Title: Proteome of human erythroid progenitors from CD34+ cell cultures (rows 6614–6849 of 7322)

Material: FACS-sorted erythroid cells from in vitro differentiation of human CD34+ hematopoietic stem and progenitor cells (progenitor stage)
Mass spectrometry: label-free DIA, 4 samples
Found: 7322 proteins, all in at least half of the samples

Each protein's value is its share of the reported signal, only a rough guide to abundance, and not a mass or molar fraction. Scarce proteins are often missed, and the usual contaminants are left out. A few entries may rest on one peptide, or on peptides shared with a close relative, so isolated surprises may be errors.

gene,accession,protein,amount (ppm),found_in
NFX1,Q12986,Transcriptional repressor NF-X1,4.3,4/4
FOSL2,P15408,Fos-related antigen 2,4.3,4/4
RAB33B,Q9H082,Ras-related protein Rab-33B,4.3,3/4
POLI,J3KTM8,"Isoform of Q9UNA4, DNA polymerase iota",4.3,2/4
DHDDS,Q86SQ9,Dehydrodolichyl diphosphate synthase complex subunit DHDDS,4.3,4/4
SENP6,Q9GZR1,Sentrin-specific protease 6,4.3,4/4
SP2,Q02086,Transcription factor Sp2,4.3,4/4
B3GAT3,O94766,Galactosylgalactosylxylosylprotein 3-beta-glucuronosyltransferase 3,4.3,4/4
USP28,Q96RU2,Ubiquitin carboxyl-terminal hydrolase 28,4.3,4/4
PGM2L1,Q6PCE3,"Glucose 1,6-bisphosphate synthase",4.3,4/4
UBR3,Q6ZT12,E3 ubiquitin-protein ligase UBR3,4.3,4/4
KDM4C,Q9H3R0,Lysine-specific demethylase 4C,4.3,4/4
SLC39A10,Q9ULF5,Zinc transporter ZIP10,4.3,4/4
EDEM2,Q9BV94,ER degradation-enhancing alpha-mannosidase-like protein 2,4.3,4/4
MLLT11,Q13015,Protein AF1q,4.3,4/4
SLC39A6,Q13433,Zinc transporter ZIP6,4.3,3/4
ALKBH1,H0YJF3,"Isoform of Q13686, Nucleic acid dioxygenase ALKBH1",4.3,4/4
ZBTB1,Q9Y2K1,Zinc finger and BTB domain-containing protein 1,4.3,4/4
TAF1C,Q15572,TATA box-binding protein-associated factor RNA polymerase I subunit C,4.3,4/4
ZZEF1,O43149,Zinc finger ZZ-type and EF-hand domain-containing protein 1,4.3,4/4
SMG5,Q9UPR3,Nonsense-mediated mRNA decay factor SMG5,4.3,4/4
PGAP4,Q9BRR3,GPI-N-acetylgalactosamine transferase PGAP4,4.3,4/4
ATG4C,Q96DT6,Cysteine protease ATG4C,4.3,4/4
UXS1,Q8NBZ7,UDP-glucuronic acid decarboxylase 1,4.3,4/4
PIM1,P11309,Serine/threonine-protein kinase pim-1,4.2,4/4
MRPL51,Q4U2R6,Large ribosomal subunit protein mL51,4.2,4/4
RASA2,Q15283,Ras GTPase-activating protein 2,4.2,4/4
CRACR2A,Q9BSW2,EF-hand calcium-binding domain-containing protein 4B,4.2,4/4
SPECC1L,Q69YQ0,Cytospin-A,4.2,4/4
SACS,Q9NZJ4,Sacsin,4.2,4/4
HSH2D,Q96JZ2,Hematopoietic SH2 domain-containing protein,4.2,4/4
HAUS2,Q9NVX0,HAUS augmin-like complex subunit 2,4.2,4/4
COP1,Q8NHY2,E3 ubiquitin-protein ligase COP1,4.2,3/4
OSBPL2,Q9H1P3,Oxysterol-binding protein-related protein 2,4.2,4/4
KANSL3,Q9P2N6,KAT8 regulatory NSL complex subunit 3,4.2,4/4
DENND4B,O75064,DENN domain-containing protein 4B,4.2,3/4
AP5B1,Q2VPB7,AP-5 complex subunit beta-1,4.2,4/4
RHOBTB3,O94955,Rho-related BTB domain-containing protein 3,4.2,4/4
DIAPH2,O60879,Protein diaphanous homolog 2,4.2,4/4
DCUN1D3,Q8IWE4,DCN1-like protein 3,4.2,4/4
CBS,P35520,Cystathionine beta-synthase,4.2,4/4
BORCS8,Q96FH0,BLOC-1-related complex subunit 8,4.2,4/4
MINDY1,Q8N5J2,Ubiquitin carboxyl-terminal hydrolase MINDY-1,4.2,4/4
MAU2,Q9Y6X3,MAU2 chromatid cohesion factor homolog,4.2,4/4
DNASE1L1,P49184,Deoxyribonuclease-1-like 1,4.2,4/4
COBLL1,Q53SF7,Cordon-bleu protein-like 1,4.2,4/4
AKAP11,Q9UKA4,A-kinase anchor protein 11,4.2,4/4
EIF4EBP3,O60516,Eukaryotic translation initiation factor 4E-binding protein 3,4.2,3/4
DENND6A,Q8IWF6,Protein DENND6A,4.1,3/4
ATXN7L3,Q14CW9,Ataxin-7-like protein 3,4.1,4/4
ANXA3,P12429,Annexin A3,4.1,4/4
AFF4,Q9UHB7,AF4/FMR2 family member 4,4.1,4/4
NUDT6,P53370,Nucleoside diphosphate-linked moiety X motif 6,4.1,3/4
NCOA7,Q8NI08,Nuclear receptor coactivator 7,4.1,4/4
ABHD4,Q8TB40,(Lyso)-N-acylphosphatidylethanolamine lipase,4.1,4/4
TMEM131,Q92545,Transmembrane protein 131,4.1,4/4
PRRC2B,Q5JSZ5,Protein PRRC2B,4.1,4/4
RLIM,Q9NVW2,E3 ubiquitin-protein ligase RLIM,4.1,4/4
METTL21A,Q8WXB1,Protein N-lysine methyltransferase METTL21A,4.1,4/4
NR2C1,P13056,Nuclear receptor subfamily 2 group C member 1,4.1,4/4
ECT2,Q9H8V3,Protein ECT2,4.1,4/4
GAB2,Q9UQC2,GRB2-associated-binding protein 2,4.1,4/4
PARP16,Q8N5Y8,Protein mono-ADP-ribosyltransferase PARP16,4.1,4/4
ACTN4,K7EJH8,"Isoform of O43707, Alpha-actinin-4",4.1,4/4
MAPK9,P45984,Mitogen-activated protein kinase 9,4.1,4/4
ERCC6,Q03468,DNA excision repair protein ERCC-6,4.1,4/4
ZNFX1,Q9P2E3,NFX1-type zinc finger-containing protein 1,4.1,4/4
BTD,P43251,Biotinidase,4.1,4/4
MTMR2,Q13614,"Phosphatidylinositol-3,5-bisphosphate 3-phosphatase MTMR2",4.1,4/4
DHX32,Q7L7V1,Putative pre-mRNA-splicing factor ATP-dependent RNA helicase DHX32,4.1,4/4
ZNF646,O15015,Zinc finger protein 646,4,4/4
MGLL,Q99685,Monoglyceride lipase,4,4/4
UBN2,Q6ZU65,Ubinuclein-2,4,4/4
UEVLD,Q8IX04,Ubiquitin-conjugating enzyme E2 variant 3,4,4/4
HECA,Q9UBI9,Headcase protein homolog,4,3/4
PCNT,O95613,Pericentrin,4,4/4
C2orf69,Q8N8R5,Mitochondrial protein C2orf69,4,4/4
RIPK2,O43353,Receptor-interacting serine/threonine-protein kinase 2,4,4/4
GDPGP1,Q6ZNW5,GDP-D-glucose phosphorylase 1,4,4/4
PGS1,Q32NB8,"CDP-diacylglycerol--glycerol-3-phosphate 3-phosphatidyltransferase, mitochondrial",4,4/4
ZNF445,P59923,Zinc finger protein 445,4,4/4
GPBP1,Q86WP2,Vasculin,4,4/4
MMACHC,Q9Y4U1,Cyanocobalamin reductase / alkylcobalamin dealkylase,4,4/4
RGP1,Q92546,RAB6A-GEF complex partner protein 2,4,3/4
TTPAL,Q9BTX7,Alpha-tocopherol transfer protein-like,4,4/4
APOL1,O14791,Apolipoprotein L1,4,4/4
SPRYD3,Q8NCJ5,SPRY domain-containing protein 3,4,4/4
TNRC6B,Q9UPQ9,Trinucleotide repeat-containing gene 6B protein,4,4/4
ESPN,B1AK53,Espin,4,4/4
DES,P17661,Desmin,4,4/4
CDC7,O00311,Cell division cycle 7-related protein kinase,4,4/4
JMJD4,Q9H9V9,2-oxoglutarate and iron-dependent oxygenase JMJD4,4,4/4
AMZ2,Q86W34,Archaemetzincin-2,4,3/4
POLG,P54098,DNA polymerase subunit gamma-1,4,4/4
FEM1B,Q9UK73,Protein fem-1 homolog B,4,4/4
ZMAT3,Q9HA38,Zinc finger matrin-type protein 3,4,4/4
SART3,F8VV04,"Isoform of Q15020, Squamous cell carcinoma antigen recognized by T-cells 3",4,3/4
VAV2,P52735,Guanine nucleotide exchange factor VAV2,4,4/4
THUMPD2,Q9BTF0,U6 snRNA (guanine-N(2))-methyltransferase THUMPD2,3.9,4/4
FBXO5,Q9UKT4,F-box only protein 5,3.9,4/4
CFB,P00751,Complement factor B,3.9,3/4
PRDM10,Q9NQV6,PR domain zinc finger protein 10,3.9,4/4
IGLL1,P15814,Immunoglobulin lambda-like polypeptide 1,3.9,4/4
RC3H1,Q5TC82,Roquin-1,3.9,4/4
ZER1,Q7Z7L7,Protein zer-1 homolog,3.9,4/4
MBD4,O95243,Methyl-CpG-binding domain protein 4,3.9,4/4
RTL8C/RTL8B/RTL8A,A6ZKI3,Retrotransposon Gag-like protein 8C,3.9,3/4
PPP2R3C,Q969Q6,Serine/threonine-protein phosphatase 2A regulatory subunit B'' subunit gamma,3.9,3/4
RPS6KC1,Q96S38,Ribosomal protein S6 kinase delta-1,3.9,4/4
CENPT,Q96BT3,Centromere protein T,3.9,4/4
RIPOR3,Q96MK2,RIPOR family member 3,3.9,4/4
CDCA7,Q9BWT1,Cell division cycle-associated protein 7,3.9,3/4
SHQ1,Q6PI26,Protein SHQ1 homolog,3.9,4/4
PASK,Q96RG2,PAS domain-containing serine/threonine-protein kinase,3.9,4/4
ERG28,Q9UKR5,Ergosterol biosynthetic protein 28 homolog,3.9,4/4
HPS3,Q969F9,BLOC-2 complex member HPS3,3.9,4/4
ARHGAP9,Q9BRR9,Rho GTPase-activating protein 9,3.9,3/4
CNN3,Q15417,Calponin-3,3.9,4/4
KAT6A,Q92794,Histone acetyltransferase KAT6A,3.9,4/4
USF1,P22415,Upstream stimulatory factor 1,3.9,4/4
EPPK1,P58107,Epiplakin,3.9,4/4
CLN3,Q13286,Battenin,3.9,4/4
TARS3,A2RTX5,"Threonine--tRNA ligase 2, cytoplasmic",3.9,4/4
PATZ1,Q9HBE1,"POZ-, AT hook-, and zinc finger-containing protein 1",3.9,4/4
LLGL1,Q15334,Lethal(2) giant larvae protein homolog 1,3.9,4/4
AMBRA1,Q9C0C7,Activating molecule in BECN1-regulated autophagy protein 1,3.9,4/4
TTC12,Q9H892,Tetratricopeptide repeat protein 12,3.9,2/4
ABLIM1,O14639,Actin-binding LIM protein 1,3.9,3/4
ATAD3B,Q5T9A4,ATPase family AAA domain-containing protein 3B,3.9,4/4
STIM2,Q9P246,Stromal interaction molecule 2,3.9,3/4
LMTK2,Q8IWU2,Serine/threonine-protein kinase LMTK2,3.9,4/4
EIF2AK4,Q9P2K8,eIF-2-alpha kinase GCN2,3.9,4/4
CNTRL,Q7Z7A1,Centriolin,3.9,4/4
MTRF1,O75570,"Peptide chain release factor 1, mitochondrial",3.9,4/4
LMF1,Q96S06,Lipase maturation factor 1,3.9,4/4
HERPUD2,Q9BSE4,Homocysteine-responsive endoplasmic reticulum-resident ubiquitin-like domain member 2 protein,3.9,3/4
INPP5K,Q9BT40,Inositol polyphosphate 5-phosphatase K,3.9,4/4
CASTOR2/CASTOR1,A6NHX0,Cytosolic arginine sensor for mTORC1 subunit 2,3.8,4/4
APLF,Q8IW19,Aprataxin and PNK-like factor,3.8,4/4
TXNDC16,Q9P2K2,Thioredoxin domain-containing protein 16,3.8,4/4
HACD1,B0YJ81,Very-long-chain (3R)-3-hydroxyacyl-CoA dehydratase 1,3.8,4/4
RNF121,Q9H920,E3 ubiquitin ligase RNF121,3.8,4/4
PECR,Q9BY49,Peroxisomal trans-2-enoyl-CoA reductase,3.8,4/4
LTBP1,Q14766,Latent-transforming growth factor beta-binding protein 1,3.8,4/4
NCKAP1,Q9Y2A7,Nck-associated protein 1,3.8,4/4
AZGP1,P25311,Zinc-alpha-2-glycoprotein,3.8,3/4
TMEM9,Q9P0T7,Proton-transporting V-type ATPase complex assembly regulator TMEM9,3.8,4/4
HVCN1,Q96D96,Voltage-gated hydrogen channel 1,3.8,4/4
DDX60,Q8IY21,Probable ATP-dependent RNA helicase DDX60,3.8,4/4
RGS14,O43566,Regulator of G-protein signaling 14,3.8,4/4
INSR,P06213,Insulin receptor,3.8,4/4
SLC27A3,Q5K4L6,Long-chain fatty acid transport protein 3,3.8,4/4
MPRIP,Q6WCQ1,Myosin phosphatase Rho-interacting protein,3.8,4/4
GBP2,P32456,Guanylate-binding protein 2,3.8,2/4
SMYD4,Q8IYR2,Protein-lysine N-methyltransferase SMYD4,3.8,4/4
ISG20,Q96AZ6,Interferon-stimulated gene 20 kDa protein,3.8,4/4
ALCAM,Q13740,CD166 antigen,3.8,3/4
SMIM24,O75264,Small integral membrane protein 24,3.8,4/4
KDM5A,P29375,Lysine-specific demethylase 5A,3.8,4/4
ARHGAP19,Q14CB8,Rho GTPase-activating protein 19,3.8,4/4
FIZ1,Q96SL8,Flt3-interacting zinc finger protein 1,3.8,4/4
HERC5,Q9UII4,E3 ISG15--protein ligase HERC5,3.8,4/4
RLF,Q13129,Zinc finger protein Rlf,3.8,4/4
TRPM7,Q96QT4,Transient receptor potential cation channel subfamily M member 7,3.7,4/4
ZNF668,Q96K58,Zinc finger protein 668,3.7,4/4
PROSER1,Q86XN7,Proline and serine-rich protein 1,3.7,4/4
GPR108,Q9NPR9,Protein GPR108,3.7,4/4
TPGS1,Q6ZTW0,Tubulin polyglutamylase complex subunit 1,3.7,4/4
FBXO38,Q6PIJ6,F-box only protein 38,3.7,4/4
NMT2,O60551,Glycylpeptide N-tetradecanoyltransferase 2,3.7,4/4
STAP1,Q9ULZ2,Signal-transducing adaptor protein 1,3.7,4/4
CIC,I3L2J0,"Isoform of Q96RK0, Protein capicua homolog",3.7,4/4
CTSH,P09668,Pro-cathepsin H,3.7,3/4
AGTPBP1,Q9UPW5,Cytosolic carboxypeptidase 1,3.7,4/4
COL18A1,P39060,Collagen alpha-1(XVIII) chain,3.7,4/4
ERCC4,Q92889,DNA repair endonuclease XPF,3.7,4/4
SUOX,P51687,"Sulfite oxidase, mitochondrial",3.7,4/4
SEC14L4,Q9UDX3,SEC14-like protein 4,3.7,4/4
EDARADD,Q8WWZ3,Ectodysplasin-A receptor-associated adapter protein,3.7,3/4
QSER1,Q2KHR3,Glutamine and serine-rich protein 1,3.7,4/4
FERRY3,Q9NQ89,Ferry endosomal RAB5 effector complex subunit 3,3.6,4/4
SH2D2A,Q9NP31,SH2 domain-containing protein 2A,3.6,4/4
CNNM2,Q9H8M5,Metal transporter CNNM2,3.6,4/4
MEGF9,Q9H1U4,Multiple epidermal growth factor-like domains protein 9,3.6,4/4
PICK1,Q9NRD5,PRKCA-binding protein,3.6,4/4
NR1H2,P55055,Oxysterols receptor LXR-beta,3.6,4/4
PEX10,O60683,Peroxisome biogenesis factor 10,3.6,4/4
RCHY1,Q96PM5,RING finger and CHY zinc finger domain-containing protein 1,3.6,4/4
POLK,Q9UBT6,DNA polymerase kappa,3.6,4/4
KATNAL1,Q9BW62,Katanin p60 ATPase-containing subunit A-like 1,3.6,4/4
MCUB,Q9NWR8,"Calcium uniporter regulatory subunit MCUb, mitochondrial",3.6,4/4
RAB12,Q6IQ22,Ras-related protein Rab-12,3.6,4/4
TNXB,A0A140TA33,"Isoform of P22105, Tenascin-X",3.6,3/4
RMDN2,Q96LZ7,Regulator of microtubule dynamics protein 2,3.6,4/4
FANCL,Q9NW38,E3 ubiquitin-protein ligase FANCL,3.6,4/4
PRMT9,Q6P2P2,Protein arginine N-methyltransferase 9,3.6,4/4
ANGEL2,Q5VTE6,Protein angel homolog 2,3.6,4/4
MOSPD1,Q9UJG1,Motile sperm domain-containing protein 1,3.5,4/4
TTL,Q8NG68,Tubulin--tyrosine ligase,3.5,4/4
VPS13D,Q5THJ4,Intermembrane lipid transfer protein VPS13D,3.5,4/4
KBTBD7,Q8WVZ9,Kelch repeat and BTB domain-containing protein 7,3.5,3/4
ZNF629,Q9UEG4,Zinc finger protein 629,3.5,4/4
APOBEC3F,Q8IUX4,DNA dC->dU-editing enzyme APOBEC-3F,3.5,4/4
MPLKIP,Q8TAP9,M-phase-specific PLK1-interacting protein,3.5,4/4
EDRF1,Q3B7T1,Erythroid differentiation-related factor 1,3.5,4/4
ZFYVE16,Q7Z3T8,Zinc finger FYVE domain-containing protein 16,3.5,4/4
ITPRID2,P28290,Protein ITPRID2,3.5,4/4
SHTN1,A0MZ66,Shootin-1,3.5,4/4
CHSY1,Q86X52,Chondroitin sulfate synthase 1,3.5,4/4
ABL1,P00519,Tyrosine-protein kinase ABL1,3.5,4/4
CEP63,Q96MT8,Centrosomal protein of 63 kDa,3.5,3/4
CARD11,Q9BXL7,Caspase recruitment domain-containing protein 11,3.4,4/4
TCIRG1,Q13488,V-type proton ATPase 116 kDa subunit a 3,3.4,4/4
PARS2,Q7L3T8,"Probable proline--tRNA ligase, mitochondrial",3.4,4/4
ZNF511,Q8NB15,Zinc finger protein 511,3.4,4/4
LRRC8C,Q8TDW0,Volume-regulated anion channel subunit LRRC8C,3.4,4/4
OSGEPL1,Q9H4B0,"tRNA N6-adenosine threonylcarbamoyltransferase, mitochondrial",3.4,4/4
FCSK,Q8N0W3,L-fucose kinase,3.4,4/4
CEP57,Q86XR8,Centrosomal protein of 57 kDa,3.4,4/4
FKBPL,Q9UIM3,FK506-binding protein-like,3.4,4/4
CEP120,Q8N960,Centrosomal protein of 120 kDa,3.4,4/4
ATR,Q13535,Serine/threonine-protein kinase ATR,3.4,4/4
PRR12,Q9ULL5,Proline-rich protein 12,3.4,4/4
CEP350,Q5VT06,Centrosome-associated protein 350,3.4,4/4
TXNDC11,Q6PKC3,Thioredoxin domain-containing protein 11,3.4,4/4
LSM10,Q969L4,U7 snRNA-associated Sm-like protein LSm10,3.4,4/4
CDK16,Q00536,Cyclin-dependent kinase 16,3.4,4/4
CEP192,Q8TEP8,Centrosomal protein of 192 kDa,3.4,4/4
FADS3,Q9Y5Q0,Fatty acid desaturase 3,3.4,4/4
CP,P00450,Ceruloplasmin,3.4,4/4
LIN37,Q96GY3,Protein lin-37 homolog,3.4,4/4
EMSY,Q7Z589,BRCA2-interacting transcriptional repressor EMSY,3.4,3/4
NEU3,Q9UQ49,Sialidase-3,3.3,3/4
GLCCI1,Q86VQ1,Glucocorticoid-induced transcript 1 protein,3.3,4/4
TUBGCP6,Q96RT7,Gamma-tubulin complex component 6,3.3,4/4
RFXANK,O14593,DNA-binding protein RFXANK,3.3,4/4